TRMT2B (tRNA (uracil-5-)-methyltransferase homolog B) in Homo sapiens

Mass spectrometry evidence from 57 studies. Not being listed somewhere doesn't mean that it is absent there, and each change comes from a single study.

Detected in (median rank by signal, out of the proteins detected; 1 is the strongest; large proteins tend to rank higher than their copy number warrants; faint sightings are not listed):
SK-OV-3 cells  #2000 of 4800 (1 study)
Panc-1 cells  #2500 of 6900 (2 studies, 1700 to 3200)
OVCAR-3 cells  #3100 of 7300 (1 study)
AML cells  #3100 of 6000 (1 study)
kidney organoids  #2400 of 3500 (1 study)
UM-UC-3 cells  #3000 of 5200 (1 study)
NCI-H660 cells  #4400 of 9500 (1 study)
K562 cells  #3500 of 5700 (4 studies, 2400 to 3900)
OV231 cells  #4000 of 7200 (1 study)
PEO1 cells  #3800 of 6300 (1 study)
HEK293 cells  #4300 of 7700 (5 studies, 3400 to 5900)
SNU-423 cells  #4000 of 6600 (1 study)
RKO cells  #4300 of 7400 (1 study)
MCF7 cells  #4500 of 8000 (5 studies, 1900 to 5100)
D283 Med cells  #5000 of 9600 (1 study)
germinal vesicle oocytes  #4000 of 6000 (1 study)
A549 cells  #4700 of 8100 (3 studies, 3100 to 5300)
myocardium  #4100 of 6000 (1 study)
LNCaP cells  #5000 of 8800 (1 study)
cardiac organoids  #4300 of 6600 (1 study)
Jurkat cells  #4300 of 6200 (1 study)
HEK293T cells  #4900 of 8000 (2 studies)
HaCaT cells  #5000 of 8400 (1 study)
induced pluripotent stem cells  #5000 of 7900 (1 study)
OV81.2 cells  #4900 of 7200 (1 study)
T-ALL cells  #5000 of 7500 (1 study)
MDA-MB-231 cells  #5700 of 9500 (2 studies, 4700 to 6700)
HMC3 cells  #5500 of 8200 (1 study)
MDA-MB-468 cells  #6400 of 11000 (1 study)
MM.1S cells  #5600 of 8300 (1 study)
BT-20 cells  #5600 of 8100 (1 study)
LS180 cells  #6700 of 11000 (1 study)
Huh7 cells  #6800 of 11000 (1 study)
PC-3 cells  #6300 of 9000 (1 study)
HCT116 cells  #6900 of 11000 (1 study)
SK-MEL-28 cells  #7300 of 11000 (1 study)

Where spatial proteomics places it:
mitochondrial matrix  HEK293 cells, HCC827 cells, U251 cells
mitochondrion  NCI-H2009 cells, HEK293 cells
cytosol (UniProt gives mitochondrion)  SGBS adipocytes, SGBS preadipocytes

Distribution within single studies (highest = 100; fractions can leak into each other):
MCF7 cells 100, HCC70 cells 88, HCC1937 cells 68, HCC1954 cells 64, down to BT-549 cells 44
MCF7 cells 100, BT-20 cells 62, HCC1419 cells 61, SUM149PT cells 60, down to T47D cells 36
HCC2157 cells 100, MDA-MB-468 cells 79, HCC1599 cells 59, MDA-MB-231 cells 55, down to BT-549 cells 45

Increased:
hypoxia (1% O2, 1 week) vs normoxia (21% O2), in human HEK293 wild-type cells: 1.6x (n=3)
NDUFAF4 knockout vs wild type, in human HEK293T cells: 1.5x (n=3)
NDUFB10 knockout vs wild type, in human HEK293T cells: 1.5x (n=3)
Torin2 (24 h) vs DMSO, in human HMC3 microglial cells: 1.5x (n=3)
tamoxifen-resistant (TAMR) cells with 4-hydroxytamoxifen vs parental cells in normal medium, in human MCF7 breast cancer cells: 1.8x (n=3)
CDS2 knockout vs control sgRNA, in human NCI-H2030 lung cancer cells: 2.1x (n=4)
RMC-7977 (168 h) vs DMSO, in human PANC-1 pancreatic cancer cells: 1.8x (n=3)
10 µM TBBPS vs DMSO (4 days), in in vitro differentiated human SGBS adipocytes: 1.7x (n=4)
rosiglitazone vs DMSO (8 days), in in vitro differentiated human SGBS adipocytes: 1.7x (n=3)
10 µM TBBPS vs DMSO (8 days), in in vitro differentiated human SGBS adipocytes: 1.5x (n=4)
500 nM decitabine vs untreated, in human SKOV3-IP1 ovarian cancer cells: quantified only in decitabine (n=3)

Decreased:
covalent PIN1 inhibitor CL41 vs DMSO, in cultured human cells: 1.5x (n=2)
covalent PIN1 inhibitor CL71 vs DMSO, in cultured human cells: 1.3x (n=2)
chronic heat stress 39 °C for 1 day vs 37 °C, Hsp90β knockout, in human HEK293T cells: 1.5x (n=3)
elesclomol with CuCl2 vs vehicle (DMSO), in human HT-1080 fibrosarcoma cells: 1.4x (n=3)
DMAG-17 (3 days) vs untreated, in proliferative early-passage human IMR90 lung fibroblasts: 1.6x (n=3)
IFN-γ (48 h) vs no IFN-γ, both with PTP4A1 siRNA, in human NCI-H1944 lung adenocarcinoma cells: 1.3x (n=3)
JNJ-64619178 plus indisulam (96 h) vs DMSO, in human PSN1 pancreatic cancer cells: 1.7x (n=8)
10 µM TBBPA vs DMSO (8 days), in in vitro differentiated human SGBS adipocytes: 1.6x (n=4)
TBXT-inhibiting DARPin D4 vs control DARPin E3_5, both with IGFBP3 knockout, in human UM-Chor1 chordoma cells expressing Cas9: 2.4x (n=3)

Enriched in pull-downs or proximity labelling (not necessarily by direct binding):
AFG3L2-His pull-down vs cells without His-tagged bait, in anti-His pull-downs from human HEK293T Flp-In T-REx cells after DSP cross-linking and digitonin lysis: 4.1x (n=4)

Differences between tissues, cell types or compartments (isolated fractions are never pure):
membrane/organelle fraction vs cytosol, resting cells, in Homo sapiens CD4+ T cells: 3x higher (n=3)